# Homo sapiens KIRREL3 Kin of IRRE-like protein 3 [Q8IZU9]

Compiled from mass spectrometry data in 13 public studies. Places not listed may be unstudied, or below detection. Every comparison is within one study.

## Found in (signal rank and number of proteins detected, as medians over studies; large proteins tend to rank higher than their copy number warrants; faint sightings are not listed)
- iPSC-derived neurons  no. 3800 of 7600 (2 studies)
- prefrontal cortex  no. 4300 of 8500 (1 study)
- induced neurons  no. 4700 of 8000 (2 studies, 3200 to 6200)
- iPSC-derived dopaminergic neurons  no. 6000 of 8800 (1 study)

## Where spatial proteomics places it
- plasma membrane  iNeurons

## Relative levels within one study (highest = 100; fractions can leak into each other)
- fractions of MDA-MB-231 cells: motile vesicles 100, large extracellular vesicles 79, blebbisomes 50

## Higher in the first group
- cortical organoids (IDMA medium) vs undifferentiated iPSCs, in 10-week cortical organoids differentiated from human induced pluripotent stem cells vs human induced pluripotent stem cells (UCLiOO017-A-1 line): quantified only in IDMA organoid (n=3)
- ATG12 knockout vs wild type, in day-12 induced neurons derived from human H9 embryonic stem cells: 1.5× (n=3)

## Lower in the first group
- vaccinia virus infection (18 h) vs mock, in human HFFF-TERT fibroblasts, cell-surface glycoprotein enrichment: 1.8× (n=2)
- replicative senescent vs proliferative, in NP-40-insoluble fraction of human IMR90 lung fibroblasts: quantified only in Proliferative (n=4)
- erdafitinib-resistant vs parental, in human JMSU1 bladder cancer cells: quantified only in parental (n=3)

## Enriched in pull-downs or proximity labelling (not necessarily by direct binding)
- anti-PD-L1 proximity biotinylation pull-down vs IgG1 isotype control, in streptavidin pull-downs of surface proximity-biotinylated proteins from human BLM melanoma cells: 3.4× (n=3)

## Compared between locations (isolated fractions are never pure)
- MoVes vs small EVs, in extracellular vesicles from human MDA-MB-231 breast cancer cells: quantified only in MoVes (n=3)